== Structural maintenance of chromosomes protein 3 (SMC3) in Homo sapiens (entries 1 to 259 of 1037) ==

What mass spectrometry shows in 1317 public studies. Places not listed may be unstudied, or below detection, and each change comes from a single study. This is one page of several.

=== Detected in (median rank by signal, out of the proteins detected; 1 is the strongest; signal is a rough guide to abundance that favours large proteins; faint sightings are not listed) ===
• embryoid bodies	#39 of 7200 (1 study)
• RC-K8 cells	#45 of 7800 (1 study)
• SNU-C5 cells (Homo sapiens with Escherichia coli)	#70 of 9100 (1 study)
• SNU-C5 cells	#69 of 8000 (1 study)
• cervical squamous cell carcinoma cells	#69 of 6300 (1 study)
• osteosarcoma cells	#82 of 7100 (1 study)
• OCI-Ly1 cells	#89 of 7900 (1 study)
• NALM-6 cells	#92 of 8100 (1 study)
• iPSC-derived neuronal cells	#94 of 7600 (1 study)
• TEX cells	#90 of 6800 (1 study)
• Burkitt lymphoma tumor	#78 of 4900 (1 study)
• testis	#74 of 3900 (2 studies, 23 to 120)
• NCI-H929 cells	#120 of 8500 (1 study)
• stem cell-derived cerebral organoids	#95 of 5600 (1 study)
• NCI-H1568 cells	#110 of 7200 (1 study)
• MOLT-4 cells	#110 of 5600 (2 studies, 50 to 170)
• ovarian clear cell carcinoma cells	#120 of 6100 (1 study)
• GSC456 glioblastoma stem cells	#130 of 7000 (1 study)
• iPSC-derived neural cells	#140 of 8300 (1 study)
• giant cell tumor of bone cells	#130 of 7000 (1 study)
• K029A cells	#130 of 6600 (1 study)
• HLE-B3 cells	#110 of 4600 (1 study)
• MEL202 R625G-DEG cells	#140 of 7900 (1 study)
• KBM-7 cells	#140 of 7500 (1 study)
• adipose tissue mast cells	#90 of 3000 (1 study)
• 1BR3-hTERT cells	#140 of 7400 (1 study)
• JJN-3 cells	#150 of 8400 (1 study)
• CHME3 cells	#100 of 3800 (1 study)
• U1 cells (Homo sapiens with Human immunodeficiency virus 1)	#160 of 6400 (1 study)
• Huh7 cells (Homo sapiens with MERS coronavirus)	#160 of 6900 (1 study)
• KMS-34 cells	#140 of 4700 (1 study)
• skin mast cells	#110 of 2900 (1 study)
• 293T cells (Homo sapiens with Severe acute respiratory syndrome coronavirus 2)	#200 of 7600 (1 study)
• HK-2 cells (Homo sapiens with Severe acute respiratory syndrome coronavirus 2)	#150 of 4300 (1 study)
• MDA-MB-231-LM2 cells	#180 of 5600 (1 study)
• A549 cells (Homo sapiens with Simian adenovirus Y25 with Severe acute respiratory syndrome coronavirus 2)	#190 of 6400 (1 study)
• T2 cells	#160 of 4700 (1 study)
• HaCaT cells (Homo sapiens with Human alphaherpesvirus 1)	#180 of 5800 (1 study)
• KYSE-270 cells	#220 of 8300 (1 study)
• Huh7 cells (Homo sapiens with SARS coronavirus)	#200 of 6500 (1 study)
• COR-L24 cells	#230 of 8500 (1 study)
• HFFF-TERT fibroblasts (Homo sapiens with Human betaherpesvirus 5)	#210 of 7000 (2 studies, 160 to 260)
• AC16 cells (Homo sapiens with Severe acute respiratory syndrome coronavirus 2)	#180 of 4400 (1 study)
• MCF7 and T47D cells	#240 of 7400 (1 study)
• Ewing sarcoma xenograft tumors (Homo sapiens with Mus musculus)	#210 of 5600 (1 study)
• CD34+ hematopoietic stem/progenitor cells	#240 of 7000 (1 study)
• LNCaP AI cells	#240 of 6700 (1 study)
• pleura	#220 of 5500 (1 study)
• A673 cells	#230 of 5900 (2 studies, 150 to 300)
• N/TERT-1 keratinocytes	#250 of 6900 (1 study)
• SNU-423 cells	#250 of 6600 (1 study)
• iPSC-derived retinal pigment epithelium	#270 of 7600 (1 study)
• iPSC-derived skeletal muscle cells	#110 of 1200 (1 study)
• OMM2.3 cells	#180 of 3300 (1 study)
• fibroblasts (Homo sapiens with Murine respirovirus)	#270 of 7300 (1 study)
• CD4+CCR6+ T cells	#230 of 5000 (1 study)
• A549-hACE2 cells (Homo sapiens with Severe acute respiratory syndrome coronavirus 2)	#260 of 6700 (1 study)
• A549-hACE2 cells	#270 of 6700 (1 study)
• LM2 cells	#280 of 7400 (1 study)
• C-28/I2 cells	#210 of 3800 (1 study)
• iPSC-derived cardioids	#230 of 4600 (1 study)
• mesangial cells	#280 of 6800 (1 study)
• Huh7 cells (Homo sapiens with Severe acute respiratory syndrome coronavirus 2)	#260 of 5900 (2 studies, 250 to 280)
• peripheral blood mononuclear cells	#270 of 5900 (5 studies, 87 to 1300)
• TT cells	#310 of 8100 (1 study)
• embryonic stem cells	#290 of 7100 (6 studies, 71 to 1400)
• nasal mucosa	#220 of 4000 (1 study)
• SW1710 cells	#180 of 2500 (1 study)
• LNCaP-abl cells	#160 of 1900 (1 study)
• Hs 578T cells	#280 of 5600 (2 studies, 260 to 290)
• Kasumi-1 cells	#250 of 4500 (3 studies, 100 to 760)
• ML-2 cells	#290 of 5800 (1 study)
• cancer cell lines	#320 of 6900 (2 studies, 190 to 450)
• SW480 and SW620 cells	#230 of 3700 (1 study)
• TIG-3 cells	#320 of 6700 (1 study)
• SK-N-BE(2) cells (Homo sapiens with Human alphaherpesvirus 3)	#290 of 5600 (1 study)
• ME-1 cells	#300 of 5800 (1 study)
• renal proximal tubular epithelial cells (Homo sapiens with BK polyomavirus)	#340 of 7500 (1 study)
• UM-UC-3 cells	#260 of 4100 (2 studies, 230 to 280)
• A549 cells (Homo sapiens with Human adenovirus C serotype 5)	#300 of 5600 (1 study)
• proximal tubular epithelial cells	#320 of 6400 (1 study)
• 1321N1 cells	#420 of 11000 (1 study)
• luminal progenitor cells	#310 of 5800 (1 study)
• RS4;11 cells	#310 of 5800 (1 study)
• MUTZ-3 cells	#260 of 4200 (1 study)
• HSMM-C3 cells	#270 of 4100 (1 study)
• NB4 cells	#290 of 4900 (2 studies, 280 to 300)
• renal proximal tubular epithelial cells	#360 of 7500 (1 study)
• Caco-2 cells (Homo sapiens with Severe acute respiratory syndrome coronavirus 2)	#300 of 5100 (4 studies, 160 to 520)
• tumor	#330 of 6200 (1 study)
• skin-derived mast cells	#270 of 4100 (1 study)
• synovial membrane	#360 of 7000 (1 study)
• HFFF-TERT fibroblasts (Homo sapiens with Vaccinia virus)	#360 of 6900 (2 studies, 290 to 420)
• HFFF2 cells (Homo sapiens with Human betaherpesvirus 5)	#350 of 6800 (1 study)
• T-ALL cells	#300 of 4800 (2 studies, 210 to 380)
• KM12L4a cells	#320 of 5600 (1 study)
• OCI cells	#230 of 2900 (1 study)
• LS180 cells	#460 of 11000 (1 study)
• HFFF-TERT fibroblasts	#360 of 6900 (2 studies, 290 to 440)
• GP2d cells	#350 of 6200 (1 study)
• pancreatic neuroendocrine neoplasm	#370 of 7000 (1 study)
• THP-1 macrophages (Homo sapiens with Vaccinia virus)	#380 of 7200 (1 study)
• Hep3B2.1-7 cells	#370 of 6600 (1 study)
• EOL-1 cells	#350 of 5900 (1 study)
• RH36 cells	#300 of 4300 (1 study)
• BT-549 cells	#360 of 5900 (4 studies, 230 to 1300)
• HL-60 cells	#340 of 5400 (5 studies, 220 to 1400)
• peripheral blood AML blasts	#350 of 5500 (1 study)
• 293T cells	#350 of 5400 (2 studies, 190 to 500)
• U937 cells	#340 of 5400 (6 studies, 84 to 380)
• SF188 cells	#250 of 2800 (1 study)
• low-grade serous ovarian cancer cells	#280 of 3400 (1 study)
• Flp-In T-REx 293 cells	#440 of 8300 (1 study)
• iPSC-derived cardiac cells	#400 of 6800 (1 study)
• iPS cells	#280 of 3400 (5 studies, 230 to 1300)
• iPSC-derived podocytes	#280 of 3400 (1 study)
• acute myeloid leukemia cells	#320 of 4300 (1 study)
• PL-21 cells	#370 of 5700 (1 study)
• MM6 cells	#380 of 5900 (1 study)
• lymphoblastoid cells	#300 of 3600 (2 studies, 130 to 480)
• gastric cancer cell lines	#440 of 7500 (1 study)
• SET-2 cells	#390 of 5900 (1 study)
• MD55A3 cells	#450 of 7700 (1 study)
• Mono-Mac-6 cells	#400 of 6000 (1 study)
• OCI-AML5 cells	#400 of 5900 (1 study)
• T24 cells	#390 of 5700 (3 studies, 180 to 1500)
• NCM460 cells	#190 of 1300 (1 study)
• PLB-985 cells	#400 of 5900 (1 study)
• JeKo-1 cells	#400 of 5500 (1 study)
• fibroblasts (Homo sapiens with human cytomegalovirus)	#440 of 6600 (1 study)
• HEL92.1.7 cells	#410 of 5800 (1 study)
• H9 embryonic stem cells	#370 of 4600 (1 study)
• peripheral blood leukemia cells	#410 of 5600 (3 studies, 340 to 470)
• OCI-AML2 cells	#400 of 5200 (2 studies)
• SK-N-SH cells (Homo sapiens with Severe acute respiratory syndrome coronavirus 2)	#370 of 4600 (1 study)
• naive pluripotent stem cells	#360 of 4300 (1 study)
• D283 Med cells	#540 of 9600 (1 study)
• HCCLM3 cells	#420 of 5800 (1 study)
• HBLAK cells	#270 of 2400 (1 study)
• SU.86.86 cells	#500 of 7900 (1 study)
• cultured cancer cells	#510 of 8300 (1 study)
• osteoblasts	#480 of 7100 (1 study)
• MDA-MB-435 cells	#250 of 2000 (1 study)
• patient-derived glioblastoma cells	#360 of 4100 (1 study)
• fibroblasts (Homo sapiens with Human betaherpesvirus 5)	#470 of 6900 (1 study)
• medulloblastoma	#500 of 7700 (2 studies, 320 to 680)
• OCI-AML3 cells	#380 of 4300 (3 studies, 340 to 1600)
• A549-ACE2 cells	#440 of 5700 (3 studies, 130 to 1800)
• OE33 cells	#400 of 4600 (2 studies)
• MDA-MB-468 cells	#440 of 5600 (5 studies, 290 to 920)
• PeTa cells	#360 of 3700 (1 study)
• bone marrow stromal stem cells	#360 of 3700 (1 study)
• KARPAS-45 cells	#350 of 3400 (1 study)
• KG-1 cells	#460 of 6000 (1 study)
• memory T cells	#440 of 5500 (1 study)
• A549-ACE2 cells (Homo sapiens with Severe acute respiratory syndrome coronavirus 2)	#450 of 5700 (3 studies, 160 to 1900)
• LS1034 cells	#530 of 7900 (1 study)
• Huh7 xenograft tumor (Homo sapiens with Mus musculus)	#400 of 4400 (1 study)
• SKM-1 cells	#480 of 6000 (1 study)
• VM-Cub-1 cells	#300 of 2400 (1 study)
• RT-112 cells	#310 of 2600 (1 study)
• WaGa cells (Homo sapiens with Merkel cell polyomavirus)	#400 of 4200 (1 study)
• Patu-T cells	#320 of 2800 (1 study)
• urothelial cells	#540 of 7500 (1 study)
• urothelial cells (Homo sapiens with BK polyomavirus)	#540 of 7500 (1 study)
• SaOS-2 cells	#460 of 5400 (2 studies, 320 to 600)
• ALL-SIL cells	#360 of 3300 (1 study)
• Panc 10.05 cells	#470 of 5500 (1 study)
• naive T cells	#470 of 5400 (1 study)
• HEK293T cells (Homo sapiens with Human immunodeficiency virus 1)	#180 of 800 (1 study)
• CD34+ bone marrow cells	#410 of 4100 (1 study)
• MKL-1 cells (Homo sapiens with Merkel cell polyomavirus)	#400 of 3900 (1 study)
• HPB-ALL cells	#370 of 3200 (1 study)
• retinal pigment epithelium	#540 of 7100 (1 study)
• peripheral blood leukocytes	#410 of 4100 (1 study)
• LOUCY cells	#390 of 3600 (1 study)
• pericytes (Homo sapiens with Severe acute respiratory syndrome coronavirus 2)	#520 of 6500 (1 study)
• pericytes	#530 of 6500 (1 study)
• exocrine pancreas	#500 of 5800 (2 studies, 84 to 920)
• AML blasts	#500 of 5800 (2 studies, 420 to 580)
• UT-7 cells	#510 of 5900 (1 study)
• pericytes (Homo sapiens with Human immunodeficiency virus 1 with Severe acute respiratory syndrome coronavirus 2)	#540 of 6500 (1 study)
• T-REx-293 cells	#560 of 7100 (2 studies, 360 to 760)
• HEK293T cells (Homo sapiens with Severe acute respiratory syndrome coronavirus 2)	#490 of 5200 (1 study)
• CD4+ T cells	#490 of 5200 (4 studies, 380 to 1200)
• 92-1 cells	#370 of 2900 (1 study)
• thymus	#380 of 3100 (1 study)
• PNT1A cells	#500 of 5300 (1 study)
• neutrophils	#380 of 3100 (4 studies, 100 to 790)
• induced pluripotent stem cells	#590 of 7000 (20 studies, middle half 410 to 1100)
• PSN1 cells	#670 of 8900 (1 study)
• double-positive cells	#540 of 5800 (1 study)
• GAMG cells	#600 of 7000 (2 studies, 560 to 630)
• ERα-CALUX cells	#490 of 4700 (1 study)
• pancreatic duct-like organoids	#520 of 5200 (2 studies, 280 to 760)
• HFFF2 cells	#590 of 6700 (1 study)
• A1847 cells	#480 of 4400 (1 study)
• tumor pericytes	#550 of 5600 (1 study)
• bladder cancer cell lines	#510 of 4900 (1 study)
• KM12 cells	#540 of 5500 (2 studies, 110 to 970)
• KG-1a cells	#570 of 6000 (1 study)
• midbrain organoids	#490 of 4400 (2 studies, 370 to 610)
• SH-SY5Y cells	#620 of 7100 (16 studies, middle half 260 to 1000)
• conventional CD4+ T cells	#400 of 3000 (1 study)
• CD3+ T cells	#410 of 3100 (1 study)
• iPSC-derived astrocytes (Homo sapiens with JC polyomavirus)	#640 of 7600 (1 study)
• pluripotent stem cell-derived neurons	#480 of 4100 (1 study)
• neural stem cell spheroids	#380 of 2600 (1 study)
• lung microvascular endothelial cells	#510 of 4600 (1 study)
• hTERT RPE-1 cells	#630 of 7100 (3 studies, 230 to 1300)
• regulatory T cells	#420 of 3100 (1 study)
• Ewing sarcoma cells	#640 of 7300 (1 study)
• mesenchymal stem cells	#630 of 6900 (2 studies, 340 to 920)
• SEM cells	#680 of 8100 (1 study)
• LGG275 astrocytoma cells	#560 of 5300 (1 study)
• DKFZ-BT66 cells	#580 of 5700 (1 study)
• BxPC-3 cells	#450 of 3300 (3 studies, 440 to 570)
• RD cells (Homo sapiens with Enterovirus A71)	#400 of 2600 (1 study)
• SD-1 cells	#590 of 5700 (1 study)
• low-density neutrophils	#440 of 3200 (1 study)
• cerebral organoids	#570 of 5400 (9 studies, middle half 560 to 870)
• LM3 cells	#570 of 5300 (1 study)
• medulloblastoma tumor	#710 of 8300 (1 study)
• SK-N-BE(2) cells	#640 of 6600 (2 studies, 280 to 1000)
• SKOV3-IP1 cells	#630 of 6300 (1 study)
• exocrine pancreas parenchyma	#610 of 5900 (1 study)
• spleen	#450 of 3200 (1 study)
• telencephalic organoids	#610 of 5900 (1 study)
• colorectal cancer organoids	#630 of 6200 (3 studies, 120 to 640)
• neuroblastoma cells	#420 of 2700 (2 studies, 200 to 630)
• OECM-1 cells	#660 of 6700 (1 study)
• MAST109 cells	#750 of 8700 (1 study)
• Flp-In 293 cells	#700 of 7700 (1 study)
• iPSC-derived neural stem cells (Homo sapiens with Dengue virus)	#310 of 1500 (1 study)
• HFFF-TERT fibroblasts (Homo sapiens with human cytomegalovirus)	#620 of 5800 (1 study)
• 1411H cells	#370 of 2100 (1 study)
• SeAx cells	#480 of 3500 (1 study)
• NBL-S cells	#510 of 3900 (1 study)
• neurons	#620 of 5800 (1 study)
• bone marrow plasma cells	#570 of 4900 (2 studies, 90 to 1100)
• P12-ICHIKAWA cells	#480 of 3300 (1 study)
• SQ20B cells	#470 of 3200 (1 study)
• ventricular zone	#420 of 2600 (1 study)
• SW1990 cells	#700 of 7000 (1 study)
• kidney tubular epithelial cells	#810 of 9200 (1 study)
• kidney tubulointerstitium	#700 of 6800 (1 study)
• HSB-2 cells	#490 of 3300 (1 study)
• Mast97 cells	#810 of 8700 (1 study)
• MOLT-16 cells	#500 of 3400 (1 study)
• breast cell lines	#420 of 2300 (1 study)
• induced regulatory T cells	#520 of 3500 (1 study)
• NB1 cells	#800 of 8300 (2 studies, 250 to 1400)
• brain endothelial cells	#810 of 8500 (1 study)
• CCRF-CEM cells	#540 of 3600 (1 study)
• HEK293T cells	#640 of 5100 (48 studies, middle half 390 to 1100)
• blood neutrophils	#530 of 3500 (10 studies, middle half 440 to 920)
• HAP1 cells	#760 of 7000 (12 studies, middle half 170 to 1000)
• 451Lu cells	#570 of 4000 (1 study)
• skin tumor	#740 of 6500 (1 study)